Sus scrofa MGLL – Monoglyceride lipase [A0A286ZUB0]

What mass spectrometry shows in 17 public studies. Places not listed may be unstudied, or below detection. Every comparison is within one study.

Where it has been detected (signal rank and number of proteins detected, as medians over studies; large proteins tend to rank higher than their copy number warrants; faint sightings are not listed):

artery — rank 400 of 2100 (1 study)
cerebral cortex — rank 750 of 4600 (1 study)
left atrium — rank 960 of 5200 (1 study)
right atrium — rank 1000 of 5200 (1 study)
right ventricle — rank 1100 of 5000 (1 study)
caudate nucleus — rank 1200 of 5100 (1 study)
left ventricle — rank 1200 of 5000 (1 study)
lung — rank 1200 of 4600 (1 study)
breast — rank 880 of 2200 (1 study)
anterior pituitary cells — rank 1700 of 6400 (1 study)
heart — rank 800 of 1400 (1 study)
heart — rank 1100 of 2400 (1 study)
lung upper lobe — rank 1300 of 2900 (1 study)
lung lower lobe — rank 1400 of 3200 (1 study)
heart left ventricle — rank 1600 of 3500 (1 study)
lung — rank 2100 of 6100 (1 study)
pituitary gland — rank 2200 of 6400 (1 study)
pancreas — rank 2200 of 6500 (2 studies, 1800 to 2600)
skeletal muscle — rank 1700 of 3000 (1 study)
longissimus dorsi muscle — rank 2700 of 5100 (1 study)
pancreatic ductal organoids — rank 4500 of 8300 (1 study)

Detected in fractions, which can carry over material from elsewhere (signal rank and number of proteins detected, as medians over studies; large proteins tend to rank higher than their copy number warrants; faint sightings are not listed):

artery, decellularized extracellular matrix — rank 490 of 2400 (1 study)

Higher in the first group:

backfat of Ningxiang barrow pigs | 240 days vs 60 days of age | 1.5-fold (n=3)
longissimus dorsi muscle of large-body Lijiang pigs | 6 months vs 0 months old, large-body Lijiang pigs | 2.8-fold (n=3)
longissimus dorsi muscle of small-body Lijiang pigs | 6 months vs 0 months old, small-body Lijiang pigs | 2.6-fold (n=3)

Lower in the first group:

skeletal muscle (tibialis cranialis) of 3.5-month-old pigs | Duchenne muscular dystrophy model (DMD exon 52 deletion) vs wild type | 1.6-fold (n=3)